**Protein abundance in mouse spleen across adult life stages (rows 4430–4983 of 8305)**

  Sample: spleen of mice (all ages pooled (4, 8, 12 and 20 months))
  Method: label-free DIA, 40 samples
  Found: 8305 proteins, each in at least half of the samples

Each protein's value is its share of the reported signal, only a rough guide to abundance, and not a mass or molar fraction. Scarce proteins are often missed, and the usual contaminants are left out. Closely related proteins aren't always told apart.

rank	gene	share (ppm)	found_in
4430	Zw10	13	40/40
4431	Vps33a	13	40/40
4432	Yme1l1	13	40/40
4433	Armt1	13	40/40
4434	Lig3	13	40/40
4435	Lage3	13	40/40
4436	Trip10	13	40/40
4437	Golga7	13	40/40
4438	Tbp	13	40/40
4439	Stxbp1	13	40/40
4440	Clcn7	13	40/40
4441	Znf326	13	40/40
4442	Macroh2a2	13	40/40
4443	Cert1	13	40/40
4444	Rabgap1l	13	40/40
4445	Foxo1	13	40/40
4446	Gga2	13	40/40
4447	Ccnh	13	40/40
4448	Mme	13	40/40
4449	Pick1	13	32/40
4450	Igkv8-28	13	40/40
4451	Wasl	13	40/40
4452	Nfia	13	40/40
4453	Lrmda	13	40/40
4454	Ints6	13	40/40
4455	Wdr3	13	40/40
4456	Wdr11	13	40/40
4457	Rrp8	13	40/40
4458	Lrrc20	13	40/40
4459	Syngr1	13	40/40
4460	Bloc1s2	13	40/40
4461	Ivns1abp	13	40/40
4462	Synrg	13	40/40
4463	Ighv1-61	13	40/40
4464	P2ry13	13	40/40
4465	Arid1b	13	40/40
4466	Klc4	13	40/40
4467	Phip	13	40/40
4468	Mettl14	13	40/40
4469	Scamp1	13	40/40
4470	Gde1	13	40/40
4471	Atp6v0a2	13	40/40
4472	Ptcd3	13	40/40
4473	Gpt	13	38/40
4474	Agap2	13	40/40
4475	Dynlt3	13	40/40
4476	Vkorc1l1	13	40/40
4477	Inpp5k	13	40/40
4478	Nsmce2	13	40/40
4479	Creld1	13	40/40
4480	Skap1	13	40/40
4481	Igkv8-30	13	40/40
4482	Mmaa	13	40/40
4483	Tmem192	13	40/40
4484	Aaas	13	40/40
4485	Ints11	13	40/40
4486	Tmem97	13	38/40
4487	Abhd11	13	40/40
4488	Sptlc2	13	40/40
4489	Ccny	13	40/40
4490	Map3k3	13	40/40
4491	Irgm2	13	40/40
4492	Fzd1	13	40/40
4493	Tle5	13	40/40
4494	Vezf1	13	40/40
4495	Pih1d1	13	40/40
4496	Atp2c1	13	40/40
4497	Zc3h14	13	40/40
4498	Gigyf2	13	40/40
4499	Nfatc2	13	40/40
4500	Rgn	13	36/40
4501	Uvrag	13	40/40
4502	Esam	13	40/40
4503	Ncoa3	13	40/40
4504	Tmem168	13	40/40
4505	Cldn5	13	39/40
4506	Lamc1	13	40/40
4507	Ube2f	13	40/40
4508	Cox20	13	40/40
4509	Mrrf	13	40/40
4510	Trappc6b	13	40/40
4511	Bnip1	13	40/40
4512	Ighv7-1	13	40/40
4513	Ppp4r1	13	40/40
4514	Naa40	13	40/40
4515	Syne3	13	40/40
4516	Bpnt2	13	40/40
4517	Dcp1a	13	40/40
4518	Terf2ip	13	40/40
4519	Prpf18	13	40/40
4520	Faah	13	40/40
4521	Bcap29	13	40/40
4522	C1qa	13	40/40
4523	Cln8	13	40/40
4524	Rbm28	13	40/40
4525	Wrap73	13	40/40
4526	Stx5	13	40/40
4527	Ube2e3	13	39/40
4528	Ddx24	13	40/40
4529	Poglut3	13	40/40
4530	Zzef1	13	40/40
4531	Itsn1	13	40/40
4532	Kat7	13	40/40
4533	Dido1	13	40/40
4534	Impa2	13	40/40
4535	Eri1	13	40/40
4536	Rpp38	13	40/40
4537	Smarcal1	13	40/40
4538	Parp4	13	40/40
4539	Tecpr1	13	40/40
4540	Lrrc8a	13	40/40
4541	Pcnt	13	40/40
4542	Dph5	13	40/40
4543	Mettl16	13	40/40
4544	Ccdc50	13	40/40
4545	Wdr74	13	40/40
4546	Slc27a1	13	40/40
4547	Cpsf4	13	40/40
4548	Arhgef18	13	40/40
4549	Mix23	12	40/40
4550	Runx1	12	40/40
4551	Bcs1l	12	40/40
4552	Slfn1	12	40/40
4553	Hemk2	12	40/40
4554	Dpp8	12	40/40
4555	Cdkn2c	12	40/40
4556	Pten	12	40/40
4557	Chrac1	12	40/40
4558	Bloc1s1	12	40/40
4559	Cog2	12	40/40
4560	Tmem106b	12	40/40
4561	Stx18	12	40/40
4562	Dennd6a	12	40/40
4563	Mob3a	12	40/40
4564	Ppip5k2	12	40/40
4565	Zc3h13	12	40/40
4566	Tmem256	12	40/40
4567	Atm	12	40/40
4568	Cc2d1a	12	40/40
4569	Akt2	12	40/40
4570	Rdh10	12	40/40
4571	Gpnmb	12	40/40
4572	Tktl2	12	40/40
4573	Exoc3l4	12	40/40
4574	Actr1b	12	40/40
4575	Slc35a1	12	40/40
4576	Cytip	12	40/40
4577	Spns1	12	40/40
4578	Tbc1d2b	12	40/40
4579	Dnajc10	12	40/40
4580	Mknk1	12	40/40
4581	Rgs14	12	40/40
4582	Cavin3	12	40/40
4583	Fes	12	40/40
4584	Dmxl1	12	40/40
4585	Stam2	12	40/40
4586	Mrpl10	12	40/40
4587	Ftsj3	12	40/40
4588	Ighv14-1	12	36/40
4589	Kti12	12	40/40
4590	Ipo11	12	40/40
4591	P2rx1	12	40/40
4592	Slc7a1	12	40/40
4593	Sumo3	12	40/40
4594	Adar	12	40/40
4595	Mrpl21	12	40/40
4596	Cbll1	12	40/40
4597	Rcl1	12	40/40
4598	Nelfe	12	40/40
4599	Zc3h18	12	40/40
4600	A430005L14Rik	12	40/40
4601	Zbtb7a	12	40/40
4602	Jade2	12	40/40
4603	Smarcad1	12	40/40
4604	Abhd6	12	40/40
4605	Lyrm4	12	40/40
4606	Alg9	12	40/40
4607	Dhx38	12	40/40
4608	Echdc2	12	40/40
4609	C8b	12	38/40
4610	Ubr2	12	40/40
4611	Agfg2	12	40/40
4612	Sash1	12	40/40
4613	Ints9	12	40/40
4614	Tk2	12	40/40
4615	Dhx37	12	40/40
4616	Elovl5	12	40/40
4617	Mgat2	12	40/40
4618	Fam98c	12	40/40
4619	Tut4	12	40/40
4620	Polr2l	12	40/40
4621	Cnot11	12	40/40
4622	Mtfr1l	12	40/40
4623	Palm	12	40/40
4624	Fabp7	12	40/40
4625	Farp1	12	40/40
4626	Camk2g	12	40/40
4627	Soat1	12	40/40
4628	Cadm4	12	40/40
4629	Surf1	12	40/40
4630	Aim2	12	40/40
4631	Nfatc1	12	40/40
4632	Triobp	12	40/40
4633	Ddhd2	12	40/40
4634	Cog7	12	40/40
4635	Arih2	12	40/40
4636	Cnot6l	12	40/40
4637	Arg1	12	34/40
4638	Q8K039	12	40/40
4639	Tex10	12	40/40
4640	Maip1	12	40/40
4641	Smg1	12	40/40
4642	Nsmce1	12	40/40
4643	Pilrb2	12	40/40
4644	Mrpl16	12	40/40
4645	Txnip	12	40/40
4646	Ints2	12	40/40
4647	Alkbh3	12	40/40
4648	Nedd4l	12	40/40
4649	Tspan31	12	40/40
4650	Hps3	12	40/40
4651	Dennd4c	12	40/40
4652	Aldh1a7	12	40/40
4653	Supv3l1	12	40/40
4654	Nmd3	12	40/40
4655	Exoc6	12	40/40
4656	Nob1	12	40/40
4657	Ifih1	12	40/40
4658	Ei24	12	39/40
4659	Hpd	12	24/40
4660	Sil1	12	40/40
4661	Tubgcp3	12	40/40
4662	Nedd9	12	40/40
4663	Gzma	12	40/40
4664	Ighv1-55	12	39/40
4665	Otud7b	12	40/40
4666	Rrp1b	12	40/40
4667	Gla	12	40/40
4668	Bloc1s4	12	40/40
4669	Psd4	12	40/40
4670	Slfn14	12	40/40
4671	Wiz	12	40/40
4672	Cdc42se2	12	40/40
4673	Pip5k1c	12	40/40
4674	Wdr70	12	40/40
4675	Mrps23	12	40/40
4676	Hars2	12	40/40
4677	Mrpl1	12	40/40
4678	Ndc1	12	40/40
4679	Nsa2	12	40/40
4680	Serpina3m	12	40/40
4681	Papss2	12	40/40
4682	Calhm2	12	40/40
4683	Ring1	12	40/40
4684	Mier1	12	40/40
4685	Hint3	12	40/40
4686	Wdr45	12	40/40
4687	Iba57	12	40/40
4688	Vwa1	12	40/40
4689	Mrpl53	12	40/40
4690	Stard3nl	12	40/40
4691	Smad2	12	40/40
4692	Kdm3a	12	40/40
4693	Agl	12	40/40
4694	Arb2a	12	40/40
4695	Nxn	12	40/40
4696	P2rx7	12	40/40
4697	Trmt1	12	40/40
4698	Nod1	12	40/40
4699	Nhsl2	12	40/40
4700	Fnip1	12	40/40
4701	Slc7a7	12	40/40
4702	Bckdk	12	40/40
4703	Cactin	12	40/40
4704	Capn7	12	40/40
4705	Pkn2	12	40/40
4706	Spryd4	12	40/40
4707	Ascc1	12	40/40
4708	Arr3	12	40/40
4709	Plekha6	12	40/40
4710	Fut8	12	40/40
4711	Itprip	12	40/40
4712	Lemd3	12	40/40
4713	Mrpl43	12	39/40
4714	L3hypdh	12	40/40
4715	Tm6sf1	12	40/40
4716	Msto1	12	40/40
4717	C9	12	39/40
4718	Atad2b	12	40/40
4719	Ints5	12	40/40
4720	Mrps14	11	39/40
4721	Ppp1r14b	11	40/40
4722	Fto	11	40/40
4723	Rnf13	11	40/40
4724	Ahctf1	11	40/40
4725	Hmbox1	11	40/40
4726	Dnaaf10	11	40/40
4727	Sft2d2	11	40/40
4728	Ints4	11	40/40
4729	Pfkfb4	11	40/40
4730	Cnot10	11	40/40
4731	Hmgcs1	11	40/40
4732	Ferry3	11	40/40
4733	Ggact	11	40/40
4734	Adgre4	11	40/40
4735	Nle1	11	40/40
4736	Tjp2	11	40/40
4737	Bloc1s5	11	40/40
4738	Bscl2	11	40/40
4739	Vars2	11	40/40
4740	Slc33a1	11	40/40
4741	Usf1	11	40/40
4742	Fahd2a	11	40/40
4743	Tor4a	11	40/40
4744	Siae	11	40/40
4745	Mrpl45	11	40/40
4746	Leo1	11	40/40
4747	Plod3	11	40/40
4748	Rab29	11	40/40
4749	Relb	11	40/40
4750	Impact	11	40/40
4751	Rab3d	11	40/40
4752	Pgghg	11	40/40
4753	Lhpp	11	40/40
4754	Slc9a9	11	40/40
4755	Wdr81	11	40/40
4756	Setdb1	11	40/40
4757	Braf	11	40/40
4758	Glmn	11	40/40
4759	Synm	11	40/40
4760	C5	11	40/40
4761	Tnfrsf14	11	40/40
4762	Chm	11	40/40
4763	Ngdn	11	40/40
4764	Cd300lg	11	40/40
4765	Derl2	11	40/40
4766	Ermap	11	40/40
4767	Rbck1	11	40/40
4768	Hfe	11	40/40
4769	Tmppe	11	40/40
4770	Enpep	11	40/40
4771	Sema4d	11	40/40
4772	Abca5	11	40/40
4773	Myo6	11	40/40
4774	Ndrg2	11	40/40
4775	Klhl36	11	40/40
4776	Chchd6	11	40/40
4777	Casp2	11	40/40
4778	Pum1	11	40/40
4779	Fbxo6	11	40/40
4780	Sun1	11	40/40
4781	Arhgef12	11	40/40
4782	Gtf3c5	11	40/40
4783	Cd247	11	40/40
4784	Bod1l	11	40/40
4785	Jup	11	40/40
4786	Rdh12	11	40/40
4787	Ighv1-5	11	40/40
4788	Ap1s2	11	40/40
4789	Rab31	11	40/40
4790	Magi3	11	39/40
4791	Ppm1h	11	40/40
4792	Pcolce	11	40/40
4793	Virma	11	40/40
4794	Rnf113a2	11	40/40
4795	Ube2b	11	40/40
4796	Ints8	11	40/40
4797	Chlsn	11	40/40
4798	Tox4	11	40/40
4799	Tle4	11	40/40
4800	Trappc13	11	40/40
4801	Lrrfip2	11	40/40
4802	Armc8	11	40/40
4803	Lyz1	11	40/40
4804	C4bpa	11	40/40
4805	Ranbp10	11	40/40
4806	Pex14	11	40/40
4807	Slc12a9	11	40/40
4808	Pdgfrb	11	40/40
4809	Ap3m2	11	40/40
4810	Bms1	11	40/40
4811	Diaph2	11	40/40
4812	Triap1	11	40/40
4813	Parg	11	40/40
4814	Morc2a	11	40/40
4815	Sell	11	40/40
4816	Brap	11	40/40
4817	Syt6	11	40/40
4818	Slc12a4	11	40/40
4819	Use1	11	40/40
4820	9930111J21Rik2	11	40/40
4821	F2rl3	11	39/40
4822	Terf2	11	40/40
4823	Gstz1	11	40/40
4824	Slc35b1	11	40/40
4825	Mad1l1	11	40/40
4826	Csnk1d	11	40/40
4827	Smtn	11	40/40
4828	Themis	11	40/40
4829	Mrpl30	11	40/40
4830	Ube3c	11	40/40
4831	Nadk2	11	40/40
4832	Scg2	11	40/40
4833	Utp14a	11	40/40
4834	Helb	11	40/40
4835	Gpcpd1	11	40/40
4836	Snta1	11	40/40
4837	C1s1	11	40/40
4838	Mipep	11	40/40
4839	Itgb7	11	40/40
4840	Bptf	11	40/40
4841	Taf5	11	40/40
4842	Atxn3	11	40/40
4843	Mapre3	11	40/40
4844	Os9	11	40/40
4845	Mindy3	11	40/40
4846	Phax	11	40/40
4847	Igkv14-126	11	40/40
4848	Mrps17	11	40/40
4849	Mrpl50	11	40/40
4850	Acot11	11	40/40
4851	Rnf31	11	40/40
4852	Mrpl41	11	40/40
4853	Setd3	11	40/40
4854	Men1	11	40/40
4855	Osbpl11	11	40/40
4856	Itgav	11	40/40
4857	Nol11	11	40/40
4858	Lmod1	11	40/40
4859	Pias1	11	40/40
4860	Tigar	11	40/40
4861	Dtna	11	40/40
4862	Ctdsp1	11	40/40
4863	Smndc1	11	40/40
4864	Alg11	11	40/40
4865	Snx15	11	40/40
4866	Shank3	11	40/40
4867	Wipi2	11	40/40
4868	Mrps30	11	40/40
4869	Armc1	11	40/40
4870	Fam133b	11	40/40
4871	Utp11	11	40/40
4872	Ostm1	11	40/40
4873	Aldoc	11	40/40
4874	Psme4	11	40/40
4875	Znf592	11	40/40
4876	Zeb2	11	40/40
4877	Cfap36	11	40/40
4878	Serhl	11	40/40
4879	Abitram	11	40/40
4880	Mfn1	11	40/40
4881	Saal1	11	40/40
4882	Micu2	11	40/40
4883	Commd1	11	40/40
4884	Stat5a	11	40/40
4885	Hspa1l	11	40/40
4886	Decr2	11	40/40
4887	Llgl1	11	40/40
4888	Mcat	11	40/40
4889	Samsn1	11	40/40
4890	Gp6	11	40/40
4891	Tcaf2	11	40/40
4892	Plcl2	11	40/40
4893	Trmt10c	11	40/40
4894	Taf6	11	40/40
4895	Itga8	11	40/40
4896	Pus7l	11	40/40
4897	Sipa1l1	11	40/40
4898	Ighv1-85	11	40/40
4899	Zfp512b	11	40/40
4900	Clec12a	11	40/40
4901	Ntmt1	11	40/40
4902	Adap1	11	40/40
4903	Bicd2	11	40/40
4904	Ssh3	11	40/40
4905	Jam3	11	40/40
4906	P4ha1	11	40/40
4907	Qrsl1	11	40/40
4908	Crtc2	11	40/40
4909	Thtpa	11	40/40
4910	Dnph1	11	40/40
4911	Map3k11	11	38/40
4912	Igkv4-53	11	40/40
4913	Mrpl28	11	40/40
4914	Daxx	11	40/40
4915	Lgals8	11	40/40
4916	Slc25a21	10	40/40
4917	Mmtag2	10	40/40
4918	Pdxp	10	40/40
4919	Edem3	10	40/40
4920	Tsen34	10	40/40
4921	Naa30	10	40/40
4922	Mef2c	10	40/40
4923	Orc3	10	40/40
4924	Gtf3c4	10	40/40
4925	Mdc1	10	40/40
4926	Pdcl	10	40/40
4927	Alas2	10	40/40
4928	Tln2	10	40/40
4929	Trafd1	10	40/40
4930	Ipcef1	10	40/40
4931	Dapp1	10	40/40
4932	Mrpl15	10	40/40
4933	Ighv1-15	10	40/40
4934	Mras	10	40/40
4935	Cog3	10	40/40
4936	Zmynd8	10	40/40
4937	Otud6b	10	40/40
4938	Map4k4	10	40/40
4939	Itga3	10	40/40
4940	Slc9a1	10	40/40
4941	Mrps28	10	39/40
4942	Tmem245	10	40/40
4943	Phyhd1	10	40/40
4944	Atg16l1	10	40/40
4945	Mrpl24	10	40/40
4946	Prkg1	10	40/40
4947	Col15a1	10	40/40
4948	Terf1	10	40/40
4949	Parp12	10	40/40
4950	Serpina6	10	40/40
4951	Srek1	10	40/40
4952	Nagpa	10	40/40
4953	Mcl1	10	40/40
4954	Rrp7a	10	40/40
4955	Ccdc43	10	40/40
4956	Azgp1	10	40/40
4957	Lrrk2	10	40/40
4958	Mef2d	10	40/40
4959	Rhot2	10	40/40
4960	Mrps18a	10	40/40
4961	Tmem201	10	40/40
4962	Mup20	10	25/40
4963	Adam17	10	40/40
4964	Ripor1	10	40/40
4965	Rbm27	10	40/40
4966	Rps19bp1	10	40/40
4967	Itpr2	10	40/40
4968	Vamp2	10	40/40
4969	Snx33	10	40/40
4970	Atp11c	10	40/40
4971	Noc2l	10	40/40
4972	Srgap2	10	40/40
4973	Fbxo3	10	40/40
4974	Coa6	10	40/40
4975	Tmem176a	10	37/40
4976	Ndufaf3	10	40/40
4977	Thg1l	10	40/40
4978	Ccdc127	10	40/40
4979	Setd1a	10	40/40
4980	Apoa5	10	40/40
4981	Cog4	10	40/40
4982	A1bg	10	20/40
4983	Ly75	10	40/40